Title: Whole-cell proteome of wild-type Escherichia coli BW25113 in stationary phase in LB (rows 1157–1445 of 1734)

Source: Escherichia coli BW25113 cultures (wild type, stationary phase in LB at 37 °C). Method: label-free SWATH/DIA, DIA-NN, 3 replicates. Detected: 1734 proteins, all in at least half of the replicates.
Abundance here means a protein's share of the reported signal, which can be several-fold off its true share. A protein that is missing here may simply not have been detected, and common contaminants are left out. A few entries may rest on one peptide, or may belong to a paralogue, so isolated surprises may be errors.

symbol,amount (ppm),seen_in
aroD,57,3/3
ribD,57,3/3
ung,57,3/3
rof,57,3/3
folP,57,3/3
ilvC,57,3/3
ampE,57,3/3
slt,56,3/3
aphA,56,3/3
cpxA,56,3/3
corC,56,3/3
mglA,56,3/3
relB,55,3/3
gph,55,3/3
ravA,55,3/3
pitA,55,3/3
pspB,55,3/3
cysN,55,3/3
ygaP,54,3/3
lipA,54,3/3
trpE,54,3/3
elaA,54,3/3
ybbO,54,3/3
ybiV,54,3/3
aroH,54,3/3
fadH,54,3/3
menC,54,3/3
hemH,53,3/3
yecJ,53,3/3
nlpA,53,3/3
rlmM,53,3/3
yahJ,53,3/3
mmuM,53,3/3
miaB,53,3/3
rimP,53,3/3
slyX,52,3/3
yciI,52,3/3
yeaH,52,3/3
cca,52,3/3
yfdH,52,3/3
purL,52,3/3
hscA,52,3/3
ydcY,52,3/3
ddlB,52,3/3
yjhU,52,3/3
ptrA,52,3/3
lptC,52,3/3
rffG/rfbB,51,3/3
ptsP,51,3/3
udk,51,3/3
minC,51,3/3
gsiB,51,3/3
folC,51,3/3
thrB,51,3/3
sufE,51,3/3
queA,51,3/3
nagZ,51,3/3
rimO,50,3/3
dsbB,50,3/3
speD,50,3/3
cydD,50,3/3
dapF,50,3/3
exuR,50,3/3
yafJ,50,3/3
gutQ,50,3/3
nlpE,49,3/3
manY,49,3/3
rng,48,3/3
ilvN,48,3/3
cpdA,48,3/3
ynfB,48,3/3
tesA,48,3/3
ykgE,48,3/3
fadM,48,3/3
ugpQ,48,3/3
aceK,48,3/3
cydC,48,3/3
mioC,48,3/3
yiaD,47,3/3
sixA,47,3/3
yidB,47,3/3
dhaM,47,3/3
nudL,47,3/3
grxA,47,3/3
hspQ,47,3/3
rsgA,47,3/3
wecE,47,3/3
mraY,47,3/3
mdtK,47,3/3
pliG,46,3/3
hisG,46,3/3
nudC,46,3/3
rlmF,46,3/3
yfhM,46,3/3
mdoD,46,3/3
thiI,46,3/3
purD,46,3/3
era,45,3/3
fnr,45,3/3
yheS,45,3/3
yfgJ,45,3/3
nudJ,45,3/3
hflD,45,3/3
ldcC,44,3/3
yjdI,44,3/3
waaF,44,3/3
uup,44,3/3
fdoI,44,3/3
mscK,44,3/3
argP,44,3/3
ydiK,44,3/3
ydgJ,44,3/3
aroA,44,3/3
ycaO,44,3/3
lptF,44,3/3
metH,44,3/3
selA,43,3/3
yjbQ,43,3/3
ybaK,43,3/3
fpr,43,3/3
ybdF,43,3/3
treC,43,3/3
proV,43,3/3
mgtA,43,3/3
dnaB,43,3/3
yagE,43,3/3
aroC,43,3/3
yeiG,43,3/3
yjjV,42,3/3
psiF,42,3/3
ypeA,42,3/3
cutC,42,3/3
flu,42,3/3
rstA,42,3/3
csdE,42,3/3
ybgA,42,3/3
nuoK,42,3/3
murI,42,3/3
rcsD,42,3/3
yafC,42,3/3
yebY,42,3/3
gdhA,42,3/3
rsmE,42,3/3
fadJ,41,3/3
dnaX,41,3/3
yfcD,41,3/3
ycjY,41,3/3
ispE,41,3/3
rbsD,41,3/3
pstB,41,3/3
tatB,41,3/3
lptM,41,3/3
queF,41,3/3
gss,41,3/3
prkB,41,3/3
btuB,41,3/3
phoB,41,3/3
tyrB,41,3/3
fetA,40,3/3
hemG,40,3/3
treB,40,3/3
dapE,40,3/3
rlmH,40,3/3
secD,40,3/3
yafV,40,3/3
mutL,40,3/3
cyaY,40,3/3
fucI,39,3/3
prfA,39,3/3
ubiB,39,3/3
fucO,39,3/3
cobB,39,3/3
envZ,39,3/3
tcyN,39,3/3
mtr,39,3/3
wbbJ,39,3/3
selB,39,3/3
ftsX,39,3/3
hcxB,39,3/3
rclA,39,3/3
fkpB,39,3/3
cmoB,39,3/3
coaA,39,3/3
ompX,39,3/3
galT,38,3/3
malF,38,3/3
nuoN,38,3/3
lolD,38,3/3
nudE,38,3/3
glnG,38,3/3
wecB,38,3/3
yeiE,37,3/3
lpxB,37,3/3
narK,37,3/3
ribB,37,3/3
narY,37,3/3
mukE,37,3/3
fldB,37,3/3
uidA,37,3/3
mreC,37,3/3
ggt,36,3/3
clsA,36,3/3
spoT,36,3/3
surE,36,3/3
ydiJ,36,3/3
yqjI,36,3/3
ispH,36,3/3
yciT,35,3/3
yjjX,35,3/3
yhdE,35,3/3
rsmI,35,3/3
basR,35,3/3
oppC,35,3/3
pgpC,35,3/3
ddpA,35,3/3
dgoR,35,3/3
mipA,34,3/3
hscB,34,3/3
cedA,34,3/3
cnu,34,3/3
glgX,34,3/3
tgt,34,3/3
ansA,34,3/3
degS,34,3/3
lasT,33,3/3
fsaA,33,3/3
yeaO,33,3/3
ampD,33,3/3
artJ,33,3/3
lgt,33,3/3
glnE,33,3/3
yieP,33,3/3
nlpI,32,3/3
hybD,32,3/3
modE,32,3/3
gltB,32,3/3
yjfP,32,3/3
csrA,32,3/3
hypB,32,3/3
yiaG,32,3/3
matP,32,3/3
helD,32,3/3
dmlA,32,3/3
fadR,31,3/3
nanY,31,3/3
alsB,31,3/3
trmH,31,3/3
yjbB,31,3/3
dusA,31,3/3
purM,31,3/3
moeB,31,3/3
fecA,31,3/3
prlF,31,3/3
mukB,31,3/3
nsrR,31,3/3
lacI,31,3/3
iscX,31,2/3
ispA,31,3/3
rffH,31,3/3
rsfS,30,3/3
lapB,30,3/3
ppx,30,3/3
mlc,30,3/3
ilvA,30,3/3
rsmG,30,3/3
rnt,30,3/3
asmA,30,3/3
mlrA,29,3/3
tdk,29,3/3
ispD,29,3/3
ypdB,29,3/3
arnB,29,3/3
murB,29,3/3
serB,29,3/3
rnpA,29,3/3
feaB,29,3/3
lnt,29,3/3
miaA,29,3/3
gltD,28,3/3
gpmB,28,3/3
fxsA,28,2/3
iaaA,28,3/3
nanR,28,3/3
trhP,28,3/3
hisF,28,3/3
ilvD,28,3/3
pncA,28,3/3
ftsN,28,3/3
acrF/acrB,28,3/3